== MYOF (Myoferlin), Sus scrofa ==

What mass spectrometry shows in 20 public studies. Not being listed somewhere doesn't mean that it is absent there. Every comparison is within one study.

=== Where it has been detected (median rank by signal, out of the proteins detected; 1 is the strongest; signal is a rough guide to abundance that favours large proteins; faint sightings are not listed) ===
- anterior pituitary cells	#1 of 6400 (1 study)
- granulosa cells	#52 of 3700 (2 studies, 32 to 71)
- endometrium	#120 of 5100 (1 study)
- bladder urothelium	#39 of 490 (1 study)
- breast	#200 of 2200 (1 study)
- lung lower lobe	#300 of 3200 (1 study)
- lung upper lobe	#320 of 2900 (1 study)
- pancreatic ductal organoids	#550 of 8300 (1 study)
- distal colon	#500 of 3200 (1 study)
- lung	#690 of 4600 (1 study)
- lung	#840 of 4200 (2 studies, 810 to 870)
- artery	#590 of 2100 (1 study)
- stomach fundus	#740 of 2400 (1 study)
- stomach pylorus	#830 of 3000 (1 study)
- cecum	#930 of 3500 (1 study)
- pituitary gland	#1400 of 6400 (1 study)
- proximal colon	#1100 of 3500 (1 study)
- vocal fold	#840 of 1600 (1 study)
- airway leukocytes	#1500 of 2400 (1 study)
- pancreas	#2600 of 6900 (1 study)
- longissimus dorsi muscle	#2400 of 5100 (1 study)
- duodenum	#2000 of 3500 (1 study)
- left ventricle	#3000 of 5000 (1 study)
- right ventricle	#3000 of 5000 (1 study)
- left atrium	#3100 of 5200 (1 study)
- right atrium	#3300 of 5200 (1 study)

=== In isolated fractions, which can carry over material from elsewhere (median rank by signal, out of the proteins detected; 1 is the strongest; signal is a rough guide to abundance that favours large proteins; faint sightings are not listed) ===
- gastric parietal cells, tubulovesicles	#27 of 2400 (1 study)
- gastric parietal cells, stimulation-associated vesicles	#34 of 2400 (1 study)
- milk, extracellular vesicles	#34 of 280 (1 study)
- breast, decellularized extracellular matrix	#200 of 1300 (1 study)
- artery, decellularized extracellular matrix	#500 of 2400 (1 study)

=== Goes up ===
- 360 days vs 60 days of age [backfat of Ningxiang barrow pigs]: 1.4-fold (n=3)